## VSPA, Stem 28 kDa glycoprotein, Glycine max

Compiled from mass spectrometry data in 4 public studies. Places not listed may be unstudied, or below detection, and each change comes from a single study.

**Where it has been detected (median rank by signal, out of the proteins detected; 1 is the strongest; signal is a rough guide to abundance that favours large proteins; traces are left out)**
- leaf (Glycine max with Tetranychus urticae) — rank 2 of 840 (1 study)
- leaf — rank 6 of 1900 (3 studies, 2 to 43)

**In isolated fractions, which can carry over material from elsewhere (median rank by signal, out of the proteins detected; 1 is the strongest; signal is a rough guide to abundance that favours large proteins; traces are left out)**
- root nodule, mitochondria — rank 360 of 2600 (1 study)

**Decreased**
- leaves of soybean plants (Glycine max); Tetranychus urticae infestation (21 days) vs not infested: 1.8x (n=3)